Title: RPS10-2 (Small ribosomal subunit protein eS10y) in Oryza sativa

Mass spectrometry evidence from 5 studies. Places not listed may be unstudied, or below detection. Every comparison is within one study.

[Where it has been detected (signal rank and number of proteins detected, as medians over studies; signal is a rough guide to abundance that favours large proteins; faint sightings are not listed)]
* anther  rank 1000 of 1700 (1 study)
* leaf  rank 2500 of 5900 (2 studies, 140 to 4800)

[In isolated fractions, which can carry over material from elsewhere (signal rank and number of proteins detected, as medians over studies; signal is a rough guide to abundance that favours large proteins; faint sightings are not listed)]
* mature grain, starch granules  rank 120 of 1200 (1 study)
* leaf, plasma membrane  rank 400 of 2000 (1 study)
* etiolated seedling, plasma membrane  rank 370 of 1500 (1 study)